## Amz2, Archaemetzincin-2 in Mus musculus

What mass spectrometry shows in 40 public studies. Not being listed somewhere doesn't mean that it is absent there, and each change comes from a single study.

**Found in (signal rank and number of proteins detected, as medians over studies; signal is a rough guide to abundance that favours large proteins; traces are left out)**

subcutaneous adipose tissue [rank 2300 of 8700 (1 study)]
visceral adipose tissue [rank 2400 of 8700 (1 study)]
cortical neurons [rank 2400 of 6900 (3 studies, 2000 to 4900)]
inhibitory forebrain neurons [rank 1900 of 3800 (1 study)]
brown adipose tissue [rank 3300 of 7900 (1 study)]
colon [rank 3800 of 9400 (2 studies, 2500 to 5200)]
cerebellum [rank 2900 of 5000 (2 studies, 2100 to 3700)]
neocortex [rank 3100 of 5100 (1 study)]
cortical cultures [rank 2900 of 4200 (1 study)]
midbrain [rank 3200 of 5100 (1 study)]
NSC-34 cells [rank 3600 of 6300 (1 study)]
glomeruli [rank 4600 of 9700 (1 study)]
cortical neurons (Mus musculus with West Nile virus) [rank 3300 of 4800 (1 study)]
embryo head [rank 4300 of 7400 (1 study)]
retina [rank 3800 of 5800 (1 study)]
hippocampal neurons [rank 4300 of 7300 (2 studies, 3800 to 4800)]
brain [rank 4500 of 7800 (7 studies, 760 to 6100)]
primary neurons [rank 4900 of 9200 (1 study)]
hippocampus [rank 4100 of 6300 (2 studies, 3300 to 5000)]
testis [rank 5400 of 9500 (2 studies, 4000 to 6800)]
podocytes [rank 4900 of 7400 (1 study)]
dorsal root ganglion [rank 5400 of 8800 (2 studies, 5200 to 5700)]
cerebral cortex [rank 5800 of 8600 (1 study)]
lung [rank 6600 of 9700 (1 study)]

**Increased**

Myc knockout vs control — splenic follicular B cells from mice, sorted and activated in culture with anti-IgM and IL-4 for 24 h — 3.9× (n=3)
6-AN/Cys@ZIF-8 (24 h) vs untreated — mouse Hepa1-6 hepatoma cells — 1.5× (n=4)
E15.5 vs E14 — neocortex lysate of CD-1 mice — 1.5× (n=3)
zygotene vs leptotene spermatocytes — sorted male germ cells from mouse testis — 1.7× (n=3)

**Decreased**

GATA-2 -77 enhancer mutant vs wild type — FACS-sorted blood progenitor cells from mice — 1.6× (n=3)
4 weeks vs 1 week of age — brain of C57BL/6J mice — 3.8× (n=9)

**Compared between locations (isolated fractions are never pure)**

cerebellum vs frontal cortex — Mus musculus — 1.9× higher (n=8)
nucleus vs cytosol — mouse neural stem cells — 1.9× lower (n=4)